Arl1, ADP-ribosylation factor-like protein 1 in Rattus norvegicus

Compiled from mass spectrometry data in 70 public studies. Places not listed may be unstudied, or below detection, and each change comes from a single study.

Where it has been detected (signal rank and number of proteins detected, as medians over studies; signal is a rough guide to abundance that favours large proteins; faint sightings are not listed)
submandibular gland	no. 440 of 4700 (1 study)
cultured neuronal cells	no. 690 of 6300 (1 study)
prostate	no. 640 of 3900 (1 study)
bone marrow mesenchymal stromal cells	no. 930 of 7300 (1 study)
lung	no. 870 of 6400 (2 studies, 780 to 960)
PC12 cells	no. 710 of 3600 (3 studies, 660 to 2000)
spermatocytes	no. 860 of 4300 (1 study)
spermatids	no. 860 of 4200 (1 study)
INS-1E cells	no. 1100 of 6300 (2 studies, 750 to 1500)
Sertoli cells	no. 990 of 4400 (1 study)
primitive heart tube	no. 1300 of 7100 (1 study)
RCS cells	no. 920 of 3400 (1 study)
heart primordium	no. 1500 of 7200 (1 study)
testis	no. 980 of 3000 (4 studies, 750 to 3200)
cerebral cortex	no. 1300 of 3900 (1 study)
trigeminal ganglion	no. 1400 of 4800 (1 study)
INS-1 832/13 cells	no. 1200 of 3200 (1 study)
atrial cardiomyocytes	no. 1500 of 4400 (1 study)
NR8383 macrophages	no. 830 of 1300 (1 study)
kidney tubules	no. 1800 of 5900 (1 study)
biotube graft	no. 960 of 1600 (1 study)
primary hepatocytes	no. 1200 of 2200 (1 study)
NR8383 cells	no. 1500 of 3700 (2 studies, 810 to 2300)
kidney	no. 1400 of 2900 (5 studies, 1100 to 3500)
lateral septum	no. 1600 of 3800 (1 study)
astrocytes	no. 1600 of 3700 (1 study)
cardiomyocyte-neuron co-culture	no. 1300 of 2500 (1 study)
neurointermediate lobe of pituitary	no. 2400 of 7400 (2 studies, 1800 to 3000)
oligodendrocyte precursor cells	no. 1700 of 3400 (1 study)
glomerulus	no. 2200 of 6200 (1 study)
cardiomyocytes	no. 1600 of 3000 (1 study)
colon	no. 1200 of 1800 (1 study)
frontal cortex	no. 2400 of 6700 (1 study)
ovary	no. 1500 of 2400 (1 study)
heart left ventricle	no. 1800 of 3300 (2 studies, 1600 to 1900)
R28 cells	no. 2000 of 4200 (1 study)
hippocampus	no. 2500 of 6400 (4 studies, 2100 to 2700)
cardiac fibroblasts	no. 1700 of 2800 (1 study)
liver	no. 1800 of 3400 (11 studies, middle half 1300 to 2000)
heart	no. 2200 of 4500 (6 studies, 1200 to 3500)
brain	no. 1800 of 3000 (6 studies, 1400 to 2600)
spinal cord	no. 2600 of 5500 (4 studies, 1200 to 4500)
spleen	no. 1800 of 2600 (1 study)
medial amygdala	no. 2400 of 4500 (1 study)
left atrium	no. 2800 of 5600 (1 study)
right atrium	no. 2900 of 5700 (1 study)
thymus	no. 2600 of 3800 (1 study)
right ventricle	no. 3100 of 5300 (1 study)
left ventricle	no. 3100 of 5400 (1 study)
cortical neurons	no. 3000 of 4700 (1 study)
INS-1 cells	no. 3400 of 5000 (1 study)

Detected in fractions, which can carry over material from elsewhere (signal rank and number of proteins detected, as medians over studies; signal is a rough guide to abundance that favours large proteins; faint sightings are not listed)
liver, microsomes	no. 580 of 5400 (1 study)
INS-1E cells, cytoplasm	no. 950 of 6800 (1 study)
INS-1E cells, membranes	no. 1400 of 9300 (1 study)
INS-1E cells, nucleus	no. 1600 of 9300 (1 study)

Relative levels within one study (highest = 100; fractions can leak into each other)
testis 100, lung 57, kidney 52, brain 41, down to heart 16
fractions of INS-1E cells: whole 100, cytoplasm 94, nucleus 46, membranes 42

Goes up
ATG5 knockout vs wild type — rat PC12 cells (total cell lysate) — 1.6× (n=3)

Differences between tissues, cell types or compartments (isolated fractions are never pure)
membrane fraction vs total lysate — Rattus norvegicus INS-1E cells — 2.9× lower (n=3)
nucleus vs total lysate — Rattus norvegicus INS-1E cells — 2.3× lower (n=3)
testis vs liver, both fresh frozen — Rattus norvegicus — 1.5× higher (n=4)
testis vs liver — Rattus norvegicus — 2× higher (n=3)